Nuclear pore complex protein Nup107 (NUP107), Homo sapiens (entries 1 to 290 of 871)

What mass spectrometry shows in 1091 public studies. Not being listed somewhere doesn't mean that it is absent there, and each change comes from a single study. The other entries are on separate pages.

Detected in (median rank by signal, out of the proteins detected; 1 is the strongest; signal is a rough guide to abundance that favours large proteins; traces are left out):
- pancreatic stroma [no. 250 of 5300 (1 study)]
- alveoli [no. 170 of 1400 (1 study)]
- 1BR3-hTERT cells [no. 430 of 7400 (1 study)]
- LM2 cells [no. 470 of 7400 (1 study)]
- KBM-7 cells [no. 480 of 7500 (1 study)]
- exocrine pancreas parenchyma [no. 420 of 5900 (1 study)]
- fibroblasts (Homo sapiens with Human betaherpesvirus 5) [no. 500 of 6900 (1 study)]
- MCF7 and T47D cells [no. 560 of 7400 (1 study)]
- LNCaP AI cells [no. 560 of 6700 (1 study)]
- Flp-In T-REx 293 cells [no. 630 of 8300 (1 study)]
- Hep3B2.1-7 cells [no. 580 of 6600 (1 study)]
- SK-HEP-1 cells [no. 440 of 3600 (1 study)]
- N/TERT-1 keratinocytes [no. 610 of 6900 (1 study)]
- Huh7 cells (Homo sapiens with MERS coronavirus) [no. 640 of 6900 (1 study)]
- MEL202 R625G-DEG cells [no. 680 of 7900 (1 study)]
- mesangial cells [no. 640 of 6800 (1 study)]
- cervical squamous cell carcinoma cells [no. 650 of 6300 (1 study)]
- testis [no. 630 of 5700 (1 study)]
- K029A cells [no. 680 of 6600 (1 study)]
- SNU-C5 cells (Homo sapiens with Escherichia coli) [no. 810 of 9100 (1 study)]
- NALM-6 cells [no. 770 of 8100 (1 study)]
- Hs 578T cells [no. 640 of 5600 (2 studies, 500 to 780)]
- SNU-423 cells [no. 720 of 6600 (1 study)]
- TIG-3 cells [no. 720 of 6700 (1 study)]
- IGROV1 cells [no. 640 of 5200 (1 study)]
- SNU-C5 cells [no. 800 of 8000 (1 study)]
- C3A cells [no. 530 of 3400 (1 study)]
- iPSC-derived neuronal cells [no. 800 of 7600 (1 study)]
- NCI-H1568 cells [no. 780 of 7200 (1 study)]
- MDA-MB-231-LM2 cells [no. 720 of 5600 (1 study)]
- HMC3 cells [no. 860 of 8100 (2 studies, 800 to 920)]
- TEX cells [no. 790 of 6800 (1 study)]
- acute myeloid leukemia cells [no. 640 of 4300 (1 study)]
- D283 Med cells [no. 970 of 9600 (1 study)]
- HFFF2 cells (Homo sapiens with Human betaherpesvirus 5) [no. 820 of 6800 (1 study)]
- iPSC-derived neural cells [no. 910 of 8300 (1 study)]
- LP-1 cells [no. 920 of 8100 (1 study)]
- iPSC-derived cardiac cells [no. 850 of 6800 (1 study)]
- ovarian clear cell carcinoma cells [no. 820 of 6100 (1 study)]
- OCI-Ly1 cells [no. 930 of 7900 (1 study)]
- A549 cells (Homo sapiens with Human adenovirus C serotype 5) [no. 790 of 5600 (1 study)]
- iPS cells [no. 660 of 3800 (4 studies, 560 to 1000)]
- cultured cancer cells [no. 980 of 8300 (1 study)]
- BLM cells [no. 960 of 7700 (1 study)]
- OV231 cells [no. 930 of 7200 (1 study)]
- BT-20 cells [no. 990 of 8100 (1 study)]
- SU.86.86 cells [no. 980 of 7900 (1 study)]
- Ewing sarcoma xenograft tumors (Homo sapiens with Mus musculus) [no. 830 of 5600 (1 study)]
- anterior lens capsule [no. 830 of 5500 (1 study)]
- KYSE-270 cells [no. 1000 of 8300 (1 study)]
- SW1463 cells [no. 1000 of 8600 (1 study)]
- NIH:OVCAR-3 cells [no. 790 of 4900 (1 study)]
- OPM-2 cells [no. 1000 of 8100 (1 study)]
- stem cell-derived cerebral organoids [no. 860 of 5600 (1 study)]
- embryonic stem cells [no. 970 of 7100 (6 studies, 450 to 1900)]
- ES-2 cells [no. 800 of 4800 (1 study)]
- Huh7 cells (Homo sapiens with SARS coronavirus) [no. 930 of 6500 (1 study)]
- A375R cells [no. 890 of 5600 (1 study)]
- low-grade serous ovarian cancer cells [no. 690 of 3400 (1 study)]
- OVSAHO cells [no. 840 of 5000 (1 study)]
- LS180 cells [no. 1200 of 11000 (1 study)]
- NB1 cells [no. 1100 of 8300 (2 studies, 770 to 1400)]
- giant cell tumor of bone cells [no. 1000 of 7000 (1 study)]
- CHME3 cells [no. 760 of 3800 (1 study)]
- SK-MEL-147 cells [no. 1100 of 8000 (1 study)]
- KURAMOCHI cells [no. 890 of 5100 (1 study)]
- MUTZ-3 cells [no. 810 of 4200 (1 study)]
- proximal tubular epithelial cells [no. 1000 of 6400 (1 study)]
- HFFF-TERT fibroblasts (Homo sapiens with Human betaherpesvirus 5) [no. 1100 of 7000 (2 studies, 800 to 1300)]
- RD cells [no. 1100 of 7700 (2 studies)]
- Patu-T cells [no. 680 of 2800 (1 study)]
- SUM159PT cells [no. 970 of 5600 (5 studies, 840 to 2500)]
- HAP1 cells [no. 1100 of 7000 (12 studies, middle half 860 to 1200)]
- ML-2 cells [no. 1000 of 5800 (1 study)]
- neural stem cells [no. 1200 of 8400 (2 studies, 1100 to 1400)]
- NT2 cells [no. 1000 of 6100 (2 studies, 900 to 1200)]
- skin tumor [no. 1100 of 6500 (1 study)]
- ERα-CALUX cells [no. 910 of 4700 (1 study)]
- induced pluripotent stem cells [no. 1100 of 7200 (19 studies, middle half 920 to 1300)]
- HL-60 cells [no. 1000 of 5500 (4 studies, 660 to 2100)]
- COR-L24 cells [no. 1200 of 8500 (1 study)]
- A549-hACE2 cells (Homo sapiens with Severe acute respiratory syndrome coronavirus 2) [no. 1100 of 6700 (1 study)]
- HSMM-C3 cells [no. 870 of 4100 (1 study)]
- GP2d cells [no. 1100 of 6200 (1 study)]
- prostate tumor orthograft (Homo sapiens with Mus musculus) [no. 730 of 3000 (1 study)]
- 293T cells (Homo sapiens with Severe acute respiratory syndrome coronavirus 2) [no. 1200 of 7600 (1 study)]
- PEO1 cells [no. 1100 of 6300 (1 study)]
- Calu-3 cells (Homo sapiens with Severe acute respiratory syndrome coronavirus 2) [no. 1200 of 7400 (3 studies, 1100 to 2500)]
- peripheral blood AML blasts [no. 1000 of 5500 (1 study)]
- DAOY cells [no. 1100 of 5900 (2 studies, 910 to 1200)]
- naive pluripotent stem cells [no. 900 of 4300 (1 study)]
- 22Rv1 cells [no. 990 of 5100 (8 studies, middle half 900 to 1600)]
- A549-hACE2 cells [no. 1100 of 6700 (1 study)]
- trophectoderm-like cells [no. 1300 of 8600 (1 study)]
- T-REx-293 cells [no. 1200 of 7100 (2 studies, 980 to 1400)]
- U1 cells (Homo sapiens with Human immunodeficiency virus 1) [no. 1100 of 6400 (1 study)]
- AML blasts [no. 1100 of 5800 (2 studies, 660 to 1500)]
- MD55A3 cells [no. 1200 of 7700 (1 study)]
- pluripotent stem cells [no. 1100 of 5600 (1 study)]
- medulloblastoma tumor [no. 1300 of 8300 (1 study)]
- RH36 cells [no. 920 of 4300 (1 study)]
- LS1034 cells [no. 1300 of 7900 (1 study)]
- T-ALL cells [no. 1200 of 7500 (1 study)]
- PLB-985 cells [no. 1100 of 5900 (1 study)]
- OMM2.3 cells [no. 820 of 3300 (1 study)]
- osteosarcoma cells [no. 1200 of 7100 (1 study)]
- A549 cells (Homo sapiens with Simian adenovirus Y25 with Severe acute respiratory syndrome coronavirus 2) [no. 1200 of 6400 (1 study)]
- GSC456 glioblastoma stem cells [no. 1200 of 7000 (1 study)]
- tumor pericytes [no. 1100 of 5600 (1 study)]
- 1411H cells [no. 670 of 2100 (1 study)]
- dermal interstitial fluid [no. 520 of 1300 (1 study)]
- 1321N1 cells [no. 1500 of 11000 (1 study)]
- TT cells [no. 1300 of 8100 (1 study)]
- fibroblasts (Homo sapiens with human cytomegalovirus) [no. 1200 of 6600 (1 study)]
- prostate cancer cells [no. 1400 of 8400 (2 studies, 1100 to 1600)]
- urothelial tumoroids [no. 920 of 3800 (1 study)]
- HFFF2 cells [no. 1200 of 6700 (1 study)]
- KG-1 cells [no. 1200 of 6000 (1 study)]
- neuroblastoma cells [no. 920 of 3800 (1 study)]
- LNCaP cells [no. 1200 of 6000 (7 studies, 640 to 2000)]
- MOLT-4 cells [no. 1100 of 5600 (2 studies, 1000 to 1200)]
- SK-BR-3 cells [no. 1100 of 5600 (3 studies, 1100 to 2100)]
- SH-SY5Y cells [no. 1300 of 7300 (14 studies, middle half 990 to 1800)]
- HCCLM3 cells [no. 1100 of 5800 (1 study)]
- A549 cells (Homo sapiens with Influenza A virus) [no. 1300 of 7100 (4 studies, 930 to 2400)]
- MOLM-13 cells [no. 1000 of 4800 (4 studies, 910 to 1600)]
- Panc 10.05 cells [no. 1100 of 5500 (1 study)]
- synovial membrane [no. 1300 of 7000 (1 study)]
- MIA PaCa-2 cells [no. 1200 of 6100 (9 studies, middle half 860 to 1500)]
- T2 cells [no. 1000 of 4700 (1 study)]
- Flp-In 293 cells [no. 1300 of 7700 (1 study)]
- JHOC-5 cells [no. 1300 of 6900 (2 studies, 820 to 1700)]
- HFFF-TERT fibroblasts (Homo sapiens with human cytomegalovirus) [no. 1200 of 5800 (1 study)]
- peripheral blood leukemia cells [no. 1200 of 5600 (3 studies, 1100 to 1300)]
- fibroblasts [no. 1300 of 7000 (4 studies, 880 to 2700)]
- 3D bone model [no. 900 of 3300 (1 study)]
- U937 cells [no. 1200 of 5800 (5 studies, 920 to 2800)]
- BT40 cells [no. 1100 of 4600 (1 study)]
- lentoid bodies [no. 1500 of 8700 (1 study)]
- Huh7 cells [no. 1300 of 7200 (11 studies, middle half 920 to 1500)]
- THP-1 cells (Homo sapiens with Semliki Forest virus) [no. 1100 of 4900 (1 study)]
- SK-N-BE(2) cells (Homo sapiens with Human alphaherpesvirus 3) [no. 1200 of 5600 (1 study)]
- SIG-M5 cells [no. 1200 of 5800 (1 study)]
- HCT116 cells [no. 1200 of 5400 (32 studies, middle half 920 to 1500)]
- OV81.2 cells [no. 1300 of 7200 (1 study)]
- 293T cells [no. 1200 of 5400 (2 studies, 1100 to 1200)]
- iPSC-derived myoblasts [no. 1200 of 5700 (1 study)]
- cultured breast cell line [no. 1300 of 6900 (1 study)]
- K562 cells [no. 1200 of 6000 (22 studies, middle half 970 to 1700)]
- liver sinusoidal endothelial cells [no. 1300 of 6800 (1 study)]
- THP-1 macrophages (Homo sapiens with Vaccinia virus) [no. 1400 of 7200 (1 study)]
- T24 cells [no. 1200 of 5700 (3 studies, 880 to 1300)]
- ME-1 cells [no. 1200 of 5800 (1 study)]
- A673 cells [no. 1300 of 5900 (2 studies)]
- HEK293 cells [no. 1300 of 5900 (49 studies, middle half 1100 to 1700)]
- SD-1 cells [no. 1200 of 5700 (1 study)]
- medulloblastoma [no. 1400 of 7700 (2 studies, 1300 to 1600)]
- HPAC cells [no. 1300 of 6100 (1 study)]
- mature monocyte-derived dendritic cells (Homo sapiens with human herpesvirus 1) [no. 1000 of 3800 (1 study)]
- MDA-MB-468 cells [no. 1300 of 6200 (4 studies, 970 to 1400)]
- mature monocyte-derived dendritic cells [no. 1000 of 3800 (1 study)]
- bladder cancer cell lines [no. 1200 of 4900 (1 study)]
- OVCAR-3 cells [no. 1400 of 7300 (3 studies, 1100 to 1400)]
- PL-21 cells [no. 1300 of 5700 (1 study)]
- bone marrow mesenchymal stem cells [no. 1400 of 7100 (1 study)]
- CD4+ CAR-T cells [no. 1200 of 5100 (1 study)]
- fibroblasts (Homo sapiens with Murine respirovirus) [no. 1400 of 7300 (1 study)]
- ventricular zone [no. 850 of 2600 (1 study)]
- valve interstitial cells [no. 1500 of 7600 (1 study)]
- SKOV3-IP1 cells [no. 1300 of 6300 (1 study)]
- HT-29 cells [no. 1500 of 7500 (5 studies, 1000 to 2000)]
- GAMG cells [no. 1400 of 7000 (2 studies, 1300 to 1600)]
- HaCaT cells [no. 1300 of 5800 (5 studies, 1100 to 2000)]
- RS4;11 cells [no. 1300 of 5800 (1 study)]
- BT-474 cells [no. 1300 of 5800 (4 studies, 1200 to 2100)]
- retinal pigment epithelium [no. 1400 of 7100 (1 study)]
- C-28/I2 cells [no. 1100 of 3800 (1 study)]
- PC-3 cells [no. 1300 of 5800 (10 studies, middle half 1000 to 1600)]
- CD8+ CAR-T cells [no. 1400 of 6400 (1 study)]
- OCI-AML5 cells [no. 1300 of 5900 (1 study)]
- KG-1a cells [no. 1300 of 6000 (1 study)]
- iPSC-derived cardiomyocyte differentiation culture [no. 1100 of 4400 (1 study)]
- MV4-11 cells [no. 1400 of 6300 (6 studies, 750 to 2500)]
- UT-7 cells [no. 1300 of 5900 (1 study)]
- OECM-1 cells [no. 1400 of 6700 (1 study)]
- HEK293 Flp-In cells [no. 1600 of 8400 (1 study)]
- SET-2 cells [no. 1300 of 5900 (1 study)]
- SW480 cells [no. 1400 of 6700 (8 studies, middle half 1200 to 1800)]
- SF188 cells [no. 920 of 2800 (1 study)]
- HaCaT cells (Homo sapiens with Human alphaherpesvirus 1) [no. 1300 of 5800 (1 study)]
- KM12L4a cells [no. 1300 of 5600 (1 study)]
- SW1990 cells [no. 1500 of 7000 (1 study)]
- cortical plate [no. 900 of 2600 (1 study)]
- Jurkat cells [no. 1400 of 6500 (15 studies, middle half 1000 to 1800)]
- NCI-H929 cells [no. 1600 of 8500 (1 study)]
- CD34+ bone marrow cells [no. 1100 of 4100 (1 study)]
- U-87 MG cells [no. 1500 of 7400 (3 studies, 990 to 2100)]
- A431 cells [no. 1600 of 8000 (2 studies, 910 to 2300)]
- CaOV3 cells [no. 1300 of 5000 (1 study)]
- AML cells [no. 1400 of 5800 (4 studies, 540 to 1800)]
- SCC13 cells [no. 1200 of 4400 (1 study)]
- iPSC-derived retinal pigment epithelium [no. 1600 of 7600 (1 study)]
- CD34+ hematopoietic stem/progenitor cells [no. 1500 of 7000 (1 study)]
- H9 embryonic stem cells [no. 1200 of 4600 (1 study)]
- HFFF-TERT fibroblasts (Homo sapiens with Vaccinia virus) [no. 1500 of 6900 (2 studies, 1400 to 1600)]
- epidermis [no. 930 of 2600 (1 study)]
- U2OS cells [no. 1300 of 5200 (18 studies, middle half 950 to 1500)]
- cancer-associated fibroblasts [no. 1500 of 6700 (2 studies)]
- gastric cancer cell lines [no. 1600 of 7500 (1 study)]
- HFFF-TERT fibroblasts [no. 1500 of 6900 (2 studies, 1500 to 1600)]
- astrocytes (Homo sapiens with Human immunodeficiency virus 1 with Severe acute respiratory syndrome coronavirus 2) [no. 1400 of 5600 (1 study)]
- Panc-1 cells [no. 1500 of 6600 (5 studies, 930 to 2100)]
- EOL-1 cells [no. 1400 of 5900 (1 study)]
- brain microvascular endothelial cells [no. 1300 of 4900 (5 studies, 880 to 1400)]
- MM6 cells [no. 1400 of 5900 (1 study)]
- cancer cell lines [no. 1600 of 6900 (2 studies, 1300 to 1800)]
- HBLAK cells [no. 920 of 2400 (1 study)]
- A549-ACE2 cells [no. 1400 of 5700 (3 studies, 550 to 2600)]
- pericytes [no. 1500 of 6500 (1 study)]
- HUVEC-CS cells [no. 1400 of 5900 (1 study)]
- Mono-Mac-6 cells [no. 1400 of 6000 (1 study)]
- HEK293T cells [no. 1400 of 5500 (41 studies, middle half 1100 to 1700)]
- BT-549 cells [no. 1400 of 5900 (4 studies, 870 to 2500)]
- HEL92.1.7 cells [no. 1400 of 5800 (1 study)]
- ChiPS4 cells [no. 1200 of 3900 (1 study)]
- peripheral blood mononuclear cells [no. 1400 of 5900 (5 studies, 1000 to 3600)]
- QBI-293 cells [no. 1600 of 7000 (1 study)]
- MCF10A cells [no. 1400 of 5600 (9 studies, middle half 1200 to 1500)]
- KM12 cells [no. 1400 of 5500 (2 studies, 880 to 1900)]
- RKO cells [no. 1400 of 5200 (9 studies, middle half 1200 to 1700)]
- CD4+CCR6+ T cells [no. 1300 of 5000 (1 study)]
- A549 cells [no. 1500 of 6400 (25 studies, middle half 1300 to 1900)]
- CD4+ T cells [no. 1700 of 7700 (3 studies, 630 to 1900)]
- iPSC-derived podocytes [no. 1100 of 3400 (1 study)]
- A2780 cells [no. 1600 of 7300 (3 studies, 700 to 1700)]
- iPSC-derived cardiomyocytes [no. 1500 of 6100 (6 studies, 840 to 2700)]
- lymphoma cell lines [no. 1800 of 9100 (1 study)]
- JJN-3 cells [no. 1800 of 8400 (1 study)]
- LM3 cells [no. 1400 of 5300 (1 study)]
- A375 cells [no. 1500 of 6000 (13 studies, middle half 930 to 1700)]
- NCI-H660 cells [no. 1900 of 9500 (1 study)]
- HLE-B3 cells [no. 1300 of 4600 (1 study)]
- EA.hy926 cells [no. 1700 of 7900 (2 studies, 1500 to 1900)]
- DU145 cells [no. 1500 of 6200 (2 studies, 1000 to 2000)]
- VM-Cub-1 cells [no. 940 of 2400 (1 study)]
- Ewing sarcoma cells [no. 1600 of 7300 (1 study)]
- iPSC-derived microglia [no. 1600 of 6700 (2 studies, 1300 to 1800)]
- aortic smooth muscle cells [no. 1400 of 5300 (1 study)]
- PSN1 cells [no. 1800 of 8900 (1 study)]
- NT2-D1 cells [no. 1400 of 4800 (1 study)]
- SKM-1 cells [no. 1500 of 6000 (1 study)]
- breast tumor [no. 1300 of 4600 (5 studies, 1100 to 2200)]
- bronchial epithelial cells (Homo sapiens with Severe acute respiratory syndrome-related coronavirus) [no. 1400 of 5400 (1 study)]
- A1847 cells [no. 1300 of 4400 (1 study)]
- lymphoblastoid cells [no. 1200 of 3600 (2 studies, 770 to 1600)]
- organotypic epidermis [no. 1600 of 6700 (1 study)]
- urothelial tumor cells [no. 1200 of 3700 (1 study)]
- iPSC-derived astrocytes (Homo sapiens with JC polyomavirus) [no. 1700 of 7600 (1 study)]
- NCI-H1975 cells [no. 1500 of 5500 (2 studies, 960 to 2000)]
- thymus [no. 1100 of 3100 (1 study)]
- EGI-1 cells [no. 1500 of 5800 (1 study)]
- Huh1 cells [no. 1500 of 5900 (2 studies, 700 to 2300)]
- HepAD38 cells [no. 1300 of 4400 (1 study)]
- NCI-H292 cells [no. 890 of 2000 (1 study)]
- chronic lymphocytic leukemia cells [no. 1200 of 3800 (3 studies, 770 to 1600)]
- LUHMES cells [no. 1400 of 4700 (2 studies, 1300 to 1400)]
- Calu-3 cells [no. 1700 of 7400 (2 studies, 920 to 2500)]
- iPSC-derived neurons [no. 1600 of 6800 (6 studies, 940 to 3500)]
- A-498 cells [no. 1500 of 5300 (2 studies, 1000 to 1900)]
- HPNE cells [no. 1400 of 4900 (1 study)]
- A549-ACE2 cells (Homo sapiens with Severe acute respiratory syndrome coronavirus 2) [no. 1500 of 5700 (3 studies, 580 to 2500)]
- melanoma [no. 1700 of 7300 (3 studies, 1500 to 2600)]
- JeKo-1 cells [no. 1500 of 5500 (1 study)]
- osteoblasts [no. 1700 of 7100 (1 study)]
- MM.1S cells [no. 1500 of 5600 (8 studies, middle half 1400 to 1800)]
- BE(2)-C cells [no. 1700 of 7400 (1 study)]
- hTERT RPE-1 cells [no. 1700 of 7100 (3 studies, 1200 to 2300)]
- cortical organoids [no. 1400 of 4900 (4 studies, 1400 to 2100)]
- bronchial epithelial cells (Homo sapiens with Severe acute respiratory syndrome coronavirus 2) [no. 1500 of 5400 (1 study)]
- cerebral organoids [no. 1500 of 5400 (7 studies, 550 to 2600)]
- WM239A cells [no. 1700 of 7200 (1 study)]
- NCI-H23 cells [no. 1500 of 5400 (2 studies)]
- A549 cells (Homo sapiens with Influenza B virus) [no. 1500 of 5300 (1 study)]
- embryoid bodies [no. 1700 of 7200 (1 study)]
- bronchial epithelial cells [no. 1500 of 5500 (1 study)]
- astrocytes (Homo sapiens with Severe acute respiratory syndrome coronavirus 2) [no. 1500 of 5600 (1 study)]
- Capan-2 cells [no. 1400 of 4900 (1 study)]
- memory T cells [no. 1500 of 5500 (1 study)]
- glioblastoma stem cells [no. 1100 of 2900 (2 studies, 780 to 1500)]
- neural progenitor cells [no. 1800 of 7300 (3 studies, 990 to 2000)]